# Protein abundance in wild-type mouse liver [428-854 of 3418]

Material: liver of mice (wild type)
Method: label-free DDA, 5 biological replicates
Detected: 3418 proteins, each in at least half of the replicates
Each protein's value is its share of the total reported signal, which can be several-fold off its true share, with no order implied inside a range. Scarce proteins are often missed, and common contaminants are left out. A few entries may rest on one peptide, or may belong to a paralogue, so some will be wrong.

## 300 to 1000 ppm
Acad10 – Acyl-CoA dehydrogenase family member 10
Acad11 – Acyl-CoA dehydrogenase family member 11
Adk – Adenosine kinase
Akr1b7 – Aldo-keto reductase family 1 member B7
Aspdh – Aspartate dehydrogenase domain-containing protein
Atp5mk – ATP synthase F(0) complex subunit k, mitochondrial
Bckdha – 2-oxoisovalerate dehydrogenase subunit alpha, mitochondrial
Btf3 – Transcription factor BTF3
C1qbp – Complement component 1 Q subcomponent-binding protein, mitochondrial
Calu – Calumenin
Cct8 – T-complex protein 1 subunit theta
Ces2a – Pyrethroid hydrolase Ces2a
Ces3a – Carboxylesterase 3A
Clybl – Citramalyl-CoA lyase, mitochondrial
Cobll1 – Cordon-bleu protein-like 1
Col1a1 – Collagen alpha-1(I) chain
Copb1 – Coatomer subunit beta
Copb2 – Coatomer subunit beta'
Cope – Coatomer subunit epsilon
Cox6a1 – Cytochrome c oxidase subunit 6A1, mitochondrial
Cpox – Oxygen-dependent coproporphyrinogen-III oxidase, mitochondrial
Cs – Citrate synthase, mitochondrial
Csad – Cysteine sulfinic acid decarboxylase
Cyp2c40 – Cytochrome P450 2C40
Cyp2d10 – Cytochrome P450 2D10
Dhfr – Dihydrofolate reductase
Dhrs1 – Dehydrogenase/reductase SDR family member 1
Dsp – Desmoplakin
Eif4b – Eukaryotic translation initiation factor 4B
Eif4g1 – Eukaryotic translation initiation factor 4 gamma 1
Erp44 – Endoplasmic reticulum resident protein 44
Fgb – Fibrinogen beta chain
Fgg – Fibrinogen gamma chain
Flna – Filamin-A
G6pc1 – Glucose-6-phosphatase catalytic subunit 1
Galm – Galactose mutarotase
Ganab – Neutral alpha-glucosidase AB
Gcat – 2-amino-3-ketobutyrate coenzyme A ligase, mitochondrial
Gchfr – GTP cyclohydrolase 1 feedback regulatory protein
Glul – Glutamine synthetase
Gps1 – COP9 signalosome complex subunit 1
Grpel1 – GrpE protein homolog 1, mitochondrial
Gsta4 – Glutathione S-transferase A4
Gsto1 – Glutathione S-transferase omega-1
Gys2 – Glycogen [starch] synthase, liver
Hgd – Homogentisate 1,2-dioxygenase
Hibadh – 3-hydroxyisobutyrate dehydrogenase, mitochondrial
Hmgcs1 – Hydroxymethylglutaryl-CoA synthase, cytoplasmic
Hnrnpd – Heterogeneous nuclear ribonucleoprotein D0
Hnrnpf – Heterogeneous nuclear ribonucleoprotein F
Hyou1 – Hypoxia up-regulated protein 1
Iars2 – Isoleucine--tRNA ligase, mitochondrial
Iigp1 – Interferon-inducible GTPase 1
Iqgap2 – Ras GTPase-activating-like protein IQGAP2
Khsrp – Far upstream element-binding protein 2
Lgals9 – Galectin-9
Lonp1 – Lon protease homolog, mitochondrial
Macroh2a1 – Core histone macro-H2A.1
Mki67 – Proliferation marker protein Ki-67
Mydgf – Myeloid-derived growth factor
Ndufa8 – NADH dehydrogenase [ubiquinone] 1 alpha subcomplex subunit 8
Ndufa9 – NADH dehydrogenase [ubiquinone] 1 alpha subcomplex subunit 9, mitochondrial
Ndufb4 – NADH dehydrogenase [ubiquinone] 1 beta subcomplex subunit 4
Ndufs3 – NADH dehydrogenase [ubiquinone] iron-sulfur protein 3, mitochondrial
Ndufs4 – NADH dehydrogenase [ubiquinone] iron-sulfur protein 4, mitochondrial
Ndufv1 – NADH dehydrogenase [ubiquinone] flavoprotein 1, mitochondrial
Ndufv2 – NADH dehydrogenase [ubiquinone] flavoprotein 2, mitochondrial
Nit2 – Omega-amidase NIT2
Nudc – Nuclear migration protein nudC
Pbld1 – Phenazine biosynthesis-like domain-containing protein 1
Pcca – Propionyl-CoA carboxylase alpha chain, mitochondrial
Pck1 – Phosphoenolpyruvate carboxykinase, cytosolic [GTP]
Pdk2 – [Pyruvate dehydrogenase (acetyl-transferring)] kinase isozyme 2, mitochondrial
Pdxk – Pyridoxal kinase
Pecr – Peroxisomal trans-2-enoyl-CoA reductase
Pgd – 6-phosphogluconate dehydrogenase, decarboxylating
Pgls – 6-phosphogluconolactonase
Pkm – Pyruvate kinase PKM
Plin4 – Perilipin-4
Prdx3 – Thioredoxin-dependent peroxide reductase, mitochondrial
Prodh2 – Hydroxyproline dehydrogenase
Psma1 – Proteasome subunit alpha type-1
Psmb1 – Proteasome subunit beta type-1
Psmb4 – Proteasome subunit beta type-4
Ptbp1 – Polypyrimidine tract-binding protein 1
Pygb – Glycogen phosphorylase, brain form
Q91V76 – Ester hydrolase C11orf54 homolog
Rab7a – Ras-related protein Rab-7a
Rdx – Radixin
Rpl19 – Large ribosomal subunit protein eL19
Rpl21 – Large ribosomal subunit protein eL21
Rpl35 – Large ribosomal subunit protein uL29
Rps10 – Small ribosomal subunit protein eS10
Rps15 – Small ribosomal subunit protein uS19
Rps27l – Small ribosomal subunit protein eS27-like
Rps5 – Small ribosomal subunit protein uS7
S100a9 – Protein S100-A9
Sephs2 – Selenide, water dikinase 2
Serbp1 – SERPINE1 mRNA-binding protein 1
Serpina1b – Alpha-1-antitrypsin 1-2
Sf3b3 – Splicing factor 3B subunit 3
Sf3b4 – Splicing factor 3B subunit 4
Slc16a1 – Monocarboxylate transporter 1
Slc25a11 – Mitochondrial 2-oxoglutarate/malate carrier protein
Slc25a20 – Mitochondrial carnitine/acylcarnitine carrier protein
Sod2 – Superoxide dismutase [Mn], mitochondrial
Sptan1 – Spectrin alpha chain, non-erythrocytic 1
Sptbn1 – Spectrin beta chain, non-erythrocytic 1
Srrm2 – Serine/arginine repetitive matrix protein 2
Ssr1 – Translocon-associated protein subunit alpha
Sucla2 – Succinate--CoA ligase [ADP-forming] subunit beta, mitochondrial
Surf4 – Surfeit locus protein 4
Syncrip – Heterogeneous nuclear ribonucleoprotein Q
Tcp1 – T-complex protein 1 subunit alpha
Tmed10 – Transmembrane emp24 domain-containing protein 10
Tmem205 – Transmembrane protein 205
Tpm3 – Tropomyosin alpha-3 chain
Trap1 – Heat shock protein 75 kDa, mitochondrial
Ttc36 – Tetratricopeptide repeat protein 36
Txndc5 – Thioredoxin domain-containing protein 5
Txnl1 – Thioredoxin-like protein 1
Upb1 – Beta-ureidopropionase
Uqcr10 – Cytochrome b-c1 complex subunit 9
Vat1 – Synaptic vesicle membrane protein VAT-1 homolog
Vcl – Vinculin
Vdac2 – Non-selective voltage-gated ion channel VDAC2
Vdac3 – Non-selective voltage-gated ion channel VDAC3
Ywhab – 14-3-3 protein beta/alpha
Zfr – Zinc finger RNA-binding protein

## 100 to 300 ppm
Abat – 4-aminobutyrate aminotransferase, mitochondrial
Abcd2 – ATP-binding cassette sub-family D member 2
Abce1 – ATP-binding cassette sub-family E member 1
Acbd5 – Acyl-CoA-binding domain-containing protein 5
Acot13 – Acyl-coenzyme A thioesterase 13
Acox2 – Peroxisomal acyl-coenzyme A oxidase 2
Acsf2 – Medium-chain acyl-CoA ligase ACSF2, mitochondrial
Actn1 – Alpha-actinin-1
Actn2 – Alpha-actinin-2
Actr2 – Actin-related protein 2
Acy1 – Aminoacylase-1
Acy3 – N-acyl-aromatic-L-amino acid amidohydrolase (carboxylate-forming)
Adhfe1 – Hydroxyacid-oxoacid transhydrogenase, mitochondrial
Agxt2 – Alanine--glyoxylate aminotransferase 2, mitochondrial
Ahsa1 – Activator of 90 kDa heat shock protein ATPase homolog 1
Ak3 – GTP:AMP phosphotransferase AK3, mitochondrial
Akr1c13 – Aldo-keto reductase family 1 member C13
Akr1c18 – Aldo-keto reductase family 1 member C18
Alad – Delta-aminolevulinic acid dehydratase
Aldh7a1 – Alpha-aminoadipic semialdehyde dehydrogenase
Aldoc – Fructose-bisphosphate aldolase C
Anxa4 – Annexin A4
Ap1b1 – AP-1 complex subunit beta-1
Apeh – Acylamino-acid-releasing enzyme
Arcn1 – Coatomer subunit delta
Arf6 – ADP-ribosylation factor 6
Arhgdib – Rho GDP-dissociation inhibitor 2
Arpc4 – Actin-related protein 2/3 complex subunit 4
Asph – Aspartyl/asparaginyl beta-hydroxylase
Atox1 – Copper transport protein ATOX1
Atp2a2 – Sarcoplasmic/endoplasmic reticulum calcium ATPase 2
Atp5f1e – ATP synthase F(1) complex subunit epsilon, mitochondrial
Bahcc1 – BAH and coiled-coil domain-containing protein 1
Bcap31 – B-cell receptor-associated protein 31
Bckdhb – 2-oxoisovalerate dehydrogenase subunit beta, mitochondrial
Blmh – Bleomycin hydrolase
Blvra – Biliverdin reductase A
Btf3l4 – Transcription factor BTF3 homolog 4
Cand1 – Cullin-associated NEDD8-dissociated protein 1
Capza2 – F-actin-capping protein subunit alpha-2
Carhsp1 – Calcium-regulated heat stable protein 1
Cbx3 – Chromobox protein homolog 3
Cct5 – T-complex protein 1 subunit epsilon
Cct7 – T-complex protein 1 subunit eta
Cdc42 – Cell division control protein 42 homolog
Ces1 – Liver carboxylesterase 1
Clec4f – C-type lectin domain family 4 member F
Clic4 – Chloride intracellular channel protein 4
Clpx – ATP-dependent clpX-like chaperone, mitochondrial
Cmpk1 – UMP-CMP kinase
Cndp2 – Cytosolic non-specific dipeptidase
Cnn3 – Calponin-3
Cnpy2 – Protein canopy homolog 2
Col18a1 – Collagen alpha-1(XVIII) chain
Col3a1 – Collagen alpha-1(III) chain
Col6a1 – Collagen alpha-1(VI) chain
Col8a2 – Collagen alpha-2(VIII) chain
Comt – Catechol O-methyltransferase
Copa – Coatomer subunit alpha
Copg1 – Coatomer subunit gamma-1
Cox15 – Heme A synthase COX15
Cox6c – Cytochrome c oxidase subunit 6C
Cp – Ceruloplasmin
Cpd – Carboxypeptidase D
Cse1l – Exportin-2
Cstb – Cystatin-B
Ctnna1 – Catenin alpha-1
Ctnnb1 – Catenin beta-1
Ctsb – Cathepsin B
Ctsd – Cathepsin D
Cycs – Cytochrome c, somatic
Cyp2c23 – Cytochrome P450 2C44
Cyp2c37 – Cytochrome P450 2C37
Cyp3a11 – Cytochrome P450 3A11
Cyp3a16 – Cytochrome P450 3A16
Dad1 – Dolichyl-diphosphooligosaccharide--protein glycosyltransferase subunit DAD1
Dcxr – L-xylulose reductase
Ddb1 – DNA damage-binding protein 1
Ddx1 – ATP-dependent RNA helicase DDX1
Decr2 – Peroxisomal 2,4-dienoyl-CoA reductase [(3E)-enoyl-CoA-producing]
Des – Desmin
Dhtkd1 – 2-oxoadipate dehydrogenase complex component E1
Dlat – Dihydrolipoyllysine-residue acetyltransferase component of pyruvate dehydrogenase complex, mitochondrial
Dnajb11 – DnaJ homolog subfamily B member 11
Dnpep – Aspartyl aminopeptidase
Drg1 – Developmentally-regulated GTP-binding protein 1
Dstn – Destrin
Eea1 – Early endosome antigen 1
Efhd2 – EF-hand domain-containing protein D2
Eif2s2 – Eukaryotic translation initiation factor 2 subunit 2
Eif3f – Eukaryotic translation initiation factor 3 subunit F
Eif3h – Eukaryotic translation initiation factor 3 subunit H
Eif4a2 – Eukaryotic initiation factor 4A-II
Eif4h – Eukaryotic translation initiation factor 4H
Elob – Elongin-B
Entpd5 – Ectonucleoside triphosphate diphosphohydrolase 5
Ephx1 – Epoxide hydrolase 1
Eprs1 – Bifunctional glutamate/proline--tRNA ligase
Eps15 – Epidermal growth factor receptor substrate 15
Erap1 – Endoplasmic reticulum aminopeptidase 1
Erp29 – Endoplasmic reticulum resident protein 29
Fabp2 – Fatty acid-binding protein, intestinal
Fads1 – Acyl-CoA (8-3)-desaturase
Fahd1 – Oxaloacetate tautomerase FAHD1, mitochondrial
Fasn – Fatty acid synthase
Fdps – Farnesyl pyrophosphate synthase
Fkbp1a – Peptidyl-prolyl cis-trans isomerase FKBP1A
Fkbp2 – Peptidyl-prolyl cis-trans isomerase FKBP2
Fmo5 – Flavin-containing monooxygenase 5
Fus – RNA-binding protein FUS
G3bp1 – Ras GTPase-activating protein-binding protein 1
Gckr – Glucokinase regulatory protein
Gclc – Glutamate--cysteine ligase catalytic subunit
Gclm – Glutamate--cysteine ligase regulatory subunit
Gcn1 – Stalled ribosome sensor GCN1
Gimap4 – GTPase IMAP family member 4
Glod4 – Glyoxalase domain-containing protein 4
Gls2 – Glutaminase liver isoform, mitochondrial
Gnai2 – Guanine nucleotide-binding protein G(i) subunit alpha-2
Gpd2 – Glycerol-3-phosphate dehydrogenase, mitochondrial
Gsr – Glutathione reductase, mitochondrial
Gstk1 – Glutathione S-transferase kappa 1
Gstt1 – Glutathione S-transferase theta-1
H1-0 – Histone H1.0
H6pd – GDH/6PGL endoplasmic bifunctional protein
Hagh – Hydroxyacylglutathione hydrolase, mitochondrial
Hao2 – 2-Hydroxyacid oxidase 2
Hcfc1 – Host cell factor 1
Hdgf – Hepatoma-derived growth factor
Hibch – 3-hydroxyisobutyryl-CoA hydrolase, mitochondrial
Hint2 – Adenosine 5'-monophosphoramidase HINT2
Hist2h2aa1 – Histone H2A type 2-A
Hmgb2 – High mobility group protein B2
Hnrnpa1 – Heterogeneous nuclear ribonucleoprotein A1
Hnrnpab – Heterogeneous nuclear ribonucleoprotein A/B
Hnrnpc – Heterogeneous nuclear ribonucleoproteins C1/C2
Hnrnpl – Heterogeneous nuclear ribonucleoprotein L
Hnrnpm – Heterogeneous nuclear ribonucleoprotein M
Hook3 – Protein Hook homolog 3
Hp – Haptoglobin
Hprt1 – Hypoxanthine-guanine phosphoribosyltransferase
Hsd17b11 – Estradiol 17-beta-dehydrogenase 11
Hsd17b12 – Very-long-chain 3-oxoacyl-CoA reductase
Hsd17b8 – (3R)-3-hydroxyacyl-CoA dehydrogenase
Hsdl2 – Hydroxysteroid dehydrogenase-like protein 2
Hspa4 – Heat shock 70 kDa protein 4
Iah1 – Isoamyl acetate-hydrolyzing esterase 1 homolog
Idh3a – Isocitrate dehydrogenase [NAD] subunit alpha, mitochondrial
Kng1 – Kininogen-1
Kpnb1 – Importin subunit beta-1
Ksr1 – Kinase suppressor of Ras 1
Lasp1 – LIM and SH3 domain protein 1
Lcp1 – Plastin-2
Ldb3 – LIM domain-binding protein 3
Lmna – Prelamin-A/C
Lmnb1 – Lamin-B1
Lrba – Lipopolysaccharide-responsive and beige-like anchor protein
Lrp1 – Prolow-density lipoprotein receptor-related protein 1
Lrrc59 – Leucine-rich repeat-containing protein 59
Mapk3 – Mitogen-activated protein kinase 3
Marcks – Myristoylated alanine-rich C-kinase substrate
Matr3 – Matrin-3
Mcam – Cell surface glycoprotein MUC18
Mccc1 – Methylcrotonoyl-CoA carboxylase subunit alpha, mitochondrial
Mettl26 – Methyltransferase-like 26
Mmut – Methylmalonyl-CoA mutase, mitochondrial
Mri1 – Methylthioribose-1-phosphate isomerase
Mrpl12 – Large ribosomal subunit protein bL12m
Msra – Mitochondrial peptide methionine sulfoxide reductase
Mtarc1 – Mitochondrial amidoxime-reducing component 1
Mtch2 – Mitochondrial carrier homolog 2
Mtpn – Myotrophin
Myh14 – Myosin-14
Myh8 – Myosin-8
Myl1 – Myosin light chain 1/3, skeletal muscle isoform
Myl12b – Myosin regulatory light chain 12B
Myl6 – Myosin light polypeptide 6
Nadk2 – NAD kinase 2, mitochondrial
Nans – N-acetylneuraminate-9-phosphate synthase
Naprt – Nicotinate phosphoribosyltransferase
Ndufa13 – NADH dehydrogenase [ubiquinone] 1 alpha subcomplex subunit 13
Ndufa4 – Cytochrome c oxidase subunit NDUFA4
Ndufb10 – NADH dehydrogenase [ubiquinone] 1 beta subcomplex subunit 10
Ndufs1 – NADH-ubiquinone oxidoreductase 75 kDa subunit, mitochondrial
Ndufs2 – NADH dehydrogenase [ubiquinone] iron-sulfur protein 2, mitochondrial
Nipsnap1 – Protein NipSnap homolog 1
Nipsnap3b – Protein NipSnap homolog 3B
Nit1 – Deaminated glutathione amidase
Nomo1 – BOS complex subunit NOMO1
Nqo2 – Ribosyldihydronicotinamide dehydrogenase [quinone]
Nsfl1c – NSFL1 cofactor p47
Ogdh – 2-oxoglutarate dehydrogenase complex component E1
Osbp – Oxysterol-binding protein 1
Pa2g4 – Proliferation-associated protein 2G4
Pabpc1 – Polyadenylate-binding protein 1
Paics – Bifunctional phosphoribosylaminoimidazole carboxylase/phosphoribosylaminoimidazole succinocarboxamide synthetase
Papss2 – Bifunctional 3'-phosphoadenosine 5'-phosphosulfate synthase 2
Pcbd1 – Pterin-4-alpha-carbinolamine dehydratase
Pcbp1 – Poly(rC)-binding protein 1
Pcbp2 – Poly(rC)-binding protein 2
Pdha1 – Pyruvate dehydrogenase E1 component subunit alpha, somatic form, mitochondrial
Pdhb – Pyruvate dehydrogenase E1 component subunit beta, mitochondrial
Pdia5 – Protein disulfide-isomerase A5
Pdlim5 – PDZ and LIM domain protein 5
Pfkl – ATP-dependent 6-phosphofructokinase, liver type
Pgm2 – Phosphopentomutase
Phyh – Phytanoyl-CoA dioxygenase, peroxisomal
Pik3ap1 – Phosphoinositide 3-kinase adapter protein 1
Pipox – Peroxisomal sarcosine oxidase
Ppp2r1a – Serine/threonine-protein phosphatase 2A 65 kDa regulatory subunit A alpha isoform
Prrc2a – Protein PRRC2A
Psma3 – Proteasome subunit alpha type-3
Psma4 – Proteasome subunit alpha type-4
Psma6 – Proteasome subunit alpha type-6
Psma7 – Proteasome subunit alpha type-7
Psmb3 – Proteasome subunit beta type-3
Psmb6 – Proteasome subunit beta type-6
Psmb8 – Proteasome subunit beta type-8
Psmc1 – 26S proteasome regulatory subunit 4
Psmc2 – 26S proteasome regulatory subunit 7
Psmc3 – 26S proteasome regulatory subunit 6A
Psmc4 – 26S proteasome regulatory subunit 6B
Psmc5 – 26S proteasome regulatory subunit 8
Psmc6 – 26S proteasome regulatory subunit 10B
Psmd1 – 26S proteasome non-ATPase regulatory subunit 1
Psmd11 – 26S proteasome non-ATPase regulatory subunit 11
Psmd12 – 26S proteasome non-ATPase regulatory subunit 12
Psmd14 – 26S proteasome non-ATPase regulatory subunit 14
Psmd2 – 26S proteasome non-ATPase regulatory subunit 2
Psmd4 – 26S proteasome non-ATPase regulatory subunit 4
Psmd7 – 26S proteasome non-ATPase regulatory subunit 7
Psmd8 – 26S proteasome non-ATPase regulatory subunit 8
Pter – N-acetyltaurine hydrolase
Rab14 – Ras-related protein Rab-14
Rab18 – Ras-related protein Rab-18
Rab1a – Ras-related protein Rab-1A
Rab1b – Ras-related protein Rab-1B
Rab2a – Ras-related protein Rab-2A
Rab5a – Ras-related protein Rab-5A
Rab5c – Ras-related protein Rab-5C
Rbbp7 – Histone-binding protein RBBP7
Rer1 – Protein RER1
Rnh1 – Ribonuclease inhibitor
Rpl15 – Large ribosomal subunit protein eL15
Rpl18a – Large ribosomal subunit protein eL20
Rpl22l1 – Ribosomal protein eL22-like 1
Rpl28 – Large ribosomal subunit protein eL28
Rpl29 – Large ribosomal subunit protein eL29
Rpl30 – Large ribosomal subunit protein eL30
Rpl35a – Large ribosomal subunit protein eL33
Rpl38 – Large ribosomal subunit protein eL38
Rplp2 – Large ribosomal subunit protein P2
Rps23 – Small ribosomal subunit protein uS12
Rps27 – Small ribosomal subunit protein eS27
Rtn4 – Reticulon-4
Sar1b – Small COPII coat GTPase SAR1B
Scfd1 – Sec1 family domain-containing protein 1
Sdhb – Succinate dehydrogenase [ubiquinone] iron-sulfur subunit, mitochondrial
Sec31a – Protein transport protein Sec31A
Sec61b – Protein transport protein Sec61 subunit beta
Serpinf1 – Pigment epithelium-derived factor
Set – Protein SET
Sfpq – Splicing factor, proline- and glutamine-rich
Shmt2 – Serine hydroxymethyltransferase, mitochondrial
Slc25a4 – ADP/ATP translocase 1
Slco1b2 – Solute carrier organic anion transporter family member 1B2
Snx5 – Sorting nexin-5
Sptlc1 – Serine palmitoyltransferase 1
Sqor – Sulfide:quinone oxidoreductase, mitochondrial
Srpra – Signal recognition particle receptor subunit alpha
Srsf2 – Serine/arginine-rich splicing factor 2
St13 – Hsc70-interacting protein
Stip1 – Stress-induced-phosphoprotein 1
Strap – Serine-threonine kinase receptor-associated protein
Taldo1 – Transaldolase
Thnsl2 – Threonine synthase-like 2
Tmed9 – Transmembrane emp24 domain-containing protein 9
Tmem14c – Transmembrane protein 14C
Tmem33 – Transmembrane protein 33
Tmpo – Lamina-associated polypeptide 2, isoforms beta/delta/epsilon/gamma
Tmt1b – Thiol S-methyltransferase TMT1B
Tra2b – Transformer-2 protein homolog beta
Trim28 – Transcription intermediary factor 1-beta
Tsfm – Elongation factor Ts, mitochondrial
Ttc38 – Tetratricopeptide repeat protein 38
Tuba4a – Tubulin alpha-4A chain
Txn – Thioredoxin
Txn2 – Thioredoxin, mitochondrial
Ube2l3 – Ubiquitin-conjugating enzyme E2 L3
Ubxn1 – UBX domain-containing protein 1
Ugt2b17 – UDP-glucuronosyltransferase 2B17
Upf1 – Regulator of nonsense transcripts 1
Usp5 – Ubiquitin carboxyl-terminal hydrolase 5
Vapa – Vesicle-associated membrane protein-associated protein A
Vapb – Vesicle-associated membrane protein-associated protein B
Wdr1 – WD repeat-containing protein 1
Ywhah – 14-3-3 protein eta
Ywhaq – 14-3-3 protein theta